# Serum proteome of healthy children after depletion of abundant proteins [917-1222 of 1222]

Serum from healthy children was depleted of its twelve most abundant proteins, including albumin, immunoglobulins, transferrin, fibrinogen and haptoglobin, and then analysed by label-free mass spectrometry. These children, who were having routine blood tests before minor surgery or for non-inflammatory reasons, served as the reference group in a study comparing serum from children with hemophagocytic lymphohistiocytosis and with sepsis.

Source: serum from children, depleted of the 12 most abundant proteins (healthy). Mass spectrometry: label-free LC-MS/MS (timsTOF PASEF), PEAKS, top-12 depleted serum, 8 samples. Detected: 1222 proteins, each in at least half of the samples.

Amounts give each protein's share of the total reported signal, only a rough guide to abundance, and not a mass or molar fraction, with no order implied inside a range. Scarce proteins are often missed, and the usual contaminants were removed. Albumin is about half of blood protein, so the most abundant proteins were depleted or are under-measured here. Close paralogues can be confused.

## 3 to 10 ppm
ABHD10
ACAA1
ACE
ADAMTSL2
ADHFE1
AKR1C3
ALDH16A1
ALDH1B1
ALDOB
ANP32B
ANXA6
APRT
ARPC2
ARPC5
ATP1A1
CARS1
CDC42
CDH2
CFL1
CLEC11A
COPE
COPG1
COPS7A
CPQ
CS
CTSB
CUTA
DERA
DPEP2
DPP4
EHHADH
EIF3L
EIF4A1
ELANE
EPHX1
FTO
G6PD
GALNT2
GCLM
GGH
GLDC
GLIPR2
GNPNAT1
GSTM2
GZMK
H1-5
H2AZ1
HARS1
HEXB
HINT1
HLA-B
HLA-F
HSDL2
IGFBP7
IGKV1D-33
IGKV3-15
IGLC3
IGLV1-51
IL6ST
ISOC2
LAMP1
LCN2
LILRA2
LPL
LTBP1
MATR3
MCCC2
MMRN1
MMRN2
MTAP
MYL12A
NIF3L1
NRDC
NUDT5
OIT3
PCBP2
PCYT2
PDZK1
PLEK
PLIN3
PLS3
PODXL
POR
PRDX3
PSMD3
PSME2
PTPA
PTPRK
QPCT
RAB21
ROBO1
RPS16
SEC24D
SEPTIN2
SERPINA2
TAGLN2
TIMP2
TNFAIP6
TPP2
TRAP1
USP5
VIL1

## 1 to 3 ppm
ACOX2
ACSL1
ACTC1
ADA
ADA2
ADAMDEC1
ADGRG6
AKR1C2
ALDH5A1
AMACR
AMY1A
ANP32A
AP1B1
APEX1
ASAH1
ATP6V1G1
BHMT
CAP2
CAPG
CAPNS1
CAPZA1
CAPZA2
CBR4
CCT4
CCT5
CD177
CD59
CD84
COL11A1
COLEC10
COPB2
CPOX
CRAT
CTSH
CUL3
CYCS
CYRIB
DCTN2
DCXR
DDAH1
DDT
DDX39B
DEFA1
DKK3
DPP9
DYNC1H1
ECI1
EEF1A1
EEF1D
EIF2S1
EIF3CL
EIF4A2
EML2
ENOSF1
EPRS1
ETFB
FABP1
FABP4
FAM114A1
FAM3C
FBLN2
FCER1G
FLNC
FLT4
FNTA
FUCA1
FUCA2
GAA
GALM
GBP2
GFPT1
GK
GMPPA
GNB1
GNB2
GNPDA2
GPX1
GRHPR
GSTO1
GSTZ1
GZMB
HAPLN3
HEXA
HIBCH
HLA-C
HLA-DRB1
HLA-H
HNMT
HNRNPA2B1
HNRNPC
HNRNPK
HSPB1
HUWE1
IGHA2
IGHG3
IGHV1-2
IGHV1-69
IGHV1-69D
IGHV1-8
IGHV2-5
IGHV3-21
IGKV1-16
IGKV1-5
IGKV1-6
IGLV3-16
IGLV3-19
IGLV7-43
IGSF1
ITGAL
ITGAM
KIT
KRT18
KRT8
LAG3
LDHD
LILRA6
LYN
MAN2B1
MAN2C1
MAP4
MET
MYH11
NADSYN1
NDRG1
NDRG2
NELL2
NHERF1
NIPSNAP1
NIPSNAP3A
NUMA1
OMD
OTUB1
PAFAH1B1
PAM
PARP1
PCDH12
PDIA6
PFAS
PGP
PLOD1
PRKAR2B
PSMB3
PSMB6
PSMB7
PSMD13
PSMD6
PTK7
PTMS
PTPRM
PYGM
RAB11A
RAB8B
RAC2
RAP1B
RARS1
RBKS
REG1B
RGN
RNASE1
RNASE4
RPIA
RPL12
RPL19
RPL7A
RPS11
RPS18
RPS27A
RPS3A
SCFD1
SCLY
SEC23A
SELE
SEMA4D
SEPHS1
SEPSECS
SEPTIN7
SERPINB10
SERPINB9
SF3B3
SFTPB
SHTN1
SKP1
SLC3A2
SNX1
SOD1
SORD
SQOR
ST13
STC2
STOM
SULT2A1
TFPI
THBS3
TKFC
TPT1
TST
TTC36
TUBA1C
TUBB3
TUBB4B
TUBB8
UBA2
UGGT1
YARS1